SM 18:2;O2/18:0

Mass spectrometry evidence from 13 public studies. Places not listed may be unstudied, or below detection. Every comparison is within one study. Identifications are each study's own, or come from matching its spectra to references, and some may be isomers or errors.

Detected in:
- blood plasma (Homo sapiens) | 3 studies
- Jurkat cells (Homo sapiens) | 1 study
- activated T cell blasts (Homo sapiens) | 1 study
- superior frontal grey matter (Homo sapiens) | 1 study
- superior frontal white matter (Homo sapiens) | 1 study
- superior parietal grey matter (Homo sapiens) | 1 study
- superior parietal white matter (Homo sapiens) | 1 study
- brain (Mesocricetus auratus) | 1 study
- kidney (Mus musculus) | 1 study
- heart (Mus musculus) | 1 study
- blood plasma (Mus musculus) | 1 study
- cerebral cortex (Mus musculus) | 1 study
- cerebellum (Mus musculus) | 1 study
- hippocampus (Mus musculus) | 1 study
- hypothalamus (Mus musculus) | 1 study
- medulla (Mus musculus) | 1 study
- midbrain (Mus musculus) | 1 study
- olfactory bulb (Mus musculus) | 1 study
- pons (Mus musculus) | 1 study
- thalamus (Mus musculus) | 1 study
- basal ganglia (Mus musculus) | 1 study
- lung (Mus musculus) | 1 study
- lung (Mus musculus with Mycobacterium tuberculosis) | 1 study
- mPDAC1 cells (Mus musculus) | 1 study
- pancreatic cancer cells (Mus musculus) | 1 study

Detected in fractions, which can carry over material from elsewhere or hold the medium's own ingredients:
- skeletal muscle, mitochondria (Homo sapiens) | 1 study
- kidney cortex, mitochondria (Rattus norvegicus) | 1 study

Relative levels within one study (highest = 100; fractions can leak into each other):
- Mus musculus: hypothalamus 100, basal ganglia 92, cerebral cortex 83, thalamus 82, down to olfactory bulb 25

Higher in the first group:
- arginine supplementation (1.149 mM) vs none, in TIFM with lipid-replete serum [KrasG12D; Trp53-null mouse pancreatic ductal adenocarcinoma cells (mPDAC1) cultured in TIFM supplemented with 1.149 mM arginine vs KrasG12D; Trp53-null mouse pancreatic ductal adenocarcinoma cells (mPDAC1) cultured in TIFM]: 2.2-fold (n=3)

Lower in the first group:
- 12 weeks after Mycobacterium tuberculosis infection vs uninfected [lung of adult female BALB/c mice]: 1.5-fold (n=5)

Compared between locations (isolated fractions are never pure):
- cerebellum vs cerebral cortex [brain regions of 92-week-old wild-type C57BL/6N mice]: 2.6-fold lower (n=16)
- olfactory bulb vs cerebral cortex [brain regions of 92-week-old wild-type C57BL/6N mice]: 3.3-fold lower (n=15)